sqstm1 (Protein ref(2)P), Danio rerio [F1Q5Z8]

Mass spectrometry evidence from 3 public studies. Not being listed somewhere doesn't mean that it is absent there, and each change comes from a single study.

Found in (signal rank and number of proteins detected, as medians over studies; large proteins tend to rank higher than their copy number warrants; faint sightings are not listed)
* PAC2 cells; no. 2700 of 6400 (1 study)
* larval trunk; no. 4500 of 6800 (1 study)

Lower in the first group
* zebrafish PAC2 embryonic cell line cultured cells | day 14 (stationary phase) vs day 8 (exponential phase) | 2.4x (n=4)
* zebrafish PAC2 embryonic cell line cultured cells | day 18 (early stationary phase) vs day 7 (mid-exponential phase) | 1.6x (n=3)

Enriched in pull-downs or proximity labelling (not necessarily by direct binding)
* BONCAT (DBCO-agarose click) pull-downs from whole zebrafish larvae | AHA-labeled (4 mM, 48 h) vs unlabeled control | quantified only in AHA 48 h (n=3)